Mus musculus Sema6a – Semaphorin-6A

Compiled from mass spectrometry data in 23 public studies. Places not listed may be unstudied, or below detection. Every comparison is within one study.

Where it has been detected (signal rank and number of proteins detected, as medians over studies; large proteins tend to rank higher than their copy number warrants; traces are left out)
- J774A.1 cells (Mus musculus with Mycobacterium smegmatis)	rank 100 of 390 (1 study)
- J774A.1 cells	rank 180 of 380 (1 study)
- cortical cultures (Mus musculus with Human alphaherpesvirus 1)	rank 810 of 4100 (1 study)
- cerebrospinal fluid	rank 600 of 1800 (5 studies, 470 to 780)
- kidney glomerulus	rank 2300 of 8800 (1 study)
- cortex	rank 3700 of 6700 (1 study)
- cortical neurons	rank 4700 of 8600 (1 study)
- primary neurons	rank 5300 of 9200 (1 study)
- jejunum	rank 5000 of 7600 (2 studies, 3300 to 6700)
- anterior presomitic mesoderm	rank 5400 of 7800 (1 study)

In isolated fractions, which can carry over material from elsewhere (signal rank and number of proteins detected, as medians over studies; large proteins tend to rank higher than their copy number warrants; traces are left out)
- 8661 pancreatic cancer cells, culture medium	rank 700 of 2600 (1 study)

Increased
- pexidartinib (PLX3397) microglia depletion vs untreated control, in cerebrospinal fluid of 3-month-old C57BL/6J mice: 1.8× (n=9)
- C. rodentium-attached vs non-attached cells, CRM12 infection at 6 dpi, in EpCAM+ colonic epithelial cells sorted from distal colon of C57BL/6 mice: 1.3× (n=3)
- spared nerve injury vs sham, 10 days after surgery, in L3-5 dorsal root ganglia of 12-week-old female mice: 1.6× (n=6)
- 72 h of epiblast-like cell induction vs untreated, in mouse embryonic stem cells (E14TG2a) differentiated towards epiblast-like cells: quantified only in 72 h (n=4)
- spared nerve injury vs sham surgery, 7 days after, in sciatic nerve of 12-week-old male mice: quantified only in male 12w SNI d7 (n=6)

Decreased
- 4 weeks vs 1 week of age, in brain of C57BL/6J mice: 3× (n=9)
- wild-type C. rodentium-attached cells (6 dpi) vs uninfected, in EpCAM+ colonic epithelial cells sorted from distal colon of C57BL/6 mice: 1.4× (n=3)
- oxaliplatin (50 uM, 48 h) vs vehicle, in cultured dorsal root ganglion explants of adult wild-type mice: 3.6× (n=4)
- oxaliplatin (25 uM, 48 h) vs vehicle, in cultured dorsal root ganglion explants of adult wild-type mice: 1.7× (n=4)

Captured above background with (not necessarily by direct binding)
- TMEM192-3xHA anti-HA LysoIP vs untagged background, cells without human APOE, in anti-HA lysosome immunoprecipitates from mouse Neuro-2a neuroblastoma cells: 70× (n=3)
- TMEM192-3xHA anti-HA LysoIP vs untagged background, cells expressing human APOE4, in anti-HA lysosome immunoprecipitates from mouse Neuro-2a neuroblastoma cells: 340× (n=3)

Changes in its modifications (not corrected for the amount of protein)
- T702 phosphorylation (UID132078): 1 Gy X-rays vs unirradiated, 5 min after irradiation, in mouse IB10 embryonic stem cells: 3.6× lower (n=6)
- T706 phosphorylation (UID132079): 1 Gy X-rays vs unirradiated, 5 min after irradiation, in mouse IB10 embryonic stem cells: 3.6× lower (n=6)
- T757 and/or T761 phosphorylation (O35464): 72 h of epiblast-like cell induction vs untreated, in mouse embryonic stem cells (E14TG2a) differentiated towards epiblast-like cells: quantified only in 72 h (n=4)